## ngdn (Neuroguidin) in Danio rerio

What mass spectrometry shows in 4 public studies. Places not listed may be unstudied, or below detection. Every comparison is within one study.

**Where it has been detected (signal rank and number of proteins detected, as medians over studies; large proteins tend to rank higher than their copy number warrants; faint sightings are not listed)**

  liver — #2500 of 5200 (1 study)
  embryo — #3100 of 7700 (1 study)
  PAC2 cells — #3700 of 6400 (1 study)
  larval trunk — #4000 of 5700 (1 study)

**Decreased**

  zebrafish PAC2 embryonic cell line cultured cells | day 28 (late stationary phase) vs day 4 (early exponential phase) | 1.6× (n=3)
  zebrafish PAC2 embryonic cell line cultured cells | day 18 (early stationary phase) vs day 7 (mid-exponential phase) | 1.7× (n=3)